# modA molybdate-binding periplasmic protein precursor, Salmonella enterica

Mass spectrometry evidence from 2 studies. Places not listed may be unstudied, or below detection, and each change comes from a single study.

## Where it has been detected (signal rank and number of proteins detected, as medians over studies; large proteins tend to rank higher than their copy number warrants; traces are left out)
- cultured cells: #660 of 1600 (2 studies, 350 to 980)

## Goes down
- 1 mM indole vs mock, in Salmonella enterica serovar Typhimurium SL1344 cultures grown in LB 0.3 M NaCl for 4 h: 1.5-fold (n=4)
- 1 mM 3-methylindole vs mock, in Salmonella enterica serovar Typhimurium SL1344 cultures grown in LB 0.3 M NaCl for 4 h: 1.3-fold (n=4)
- 1 mM 6-methylindole vs mock, in Salmonella enterica serovar Typhimurium SL1344 cultures grown in LB 0.3 M NaCl for 4 h: 1.5-fold (n=4)
- 0.25 mM 7-methylindole vs mock, in Salmonella enterica serovar Typhimurium SL1344 cultures grown in LB 0.3 M NaCl for 4 h: 1.4-fold (n=4)
- 1 mM 7-methylindole vs mock, in Salmonella enterica serovar Typhimurium SL1344 cultures grown in LB 0.3 M NaCl for 4 h: 1.6-fold (n=4)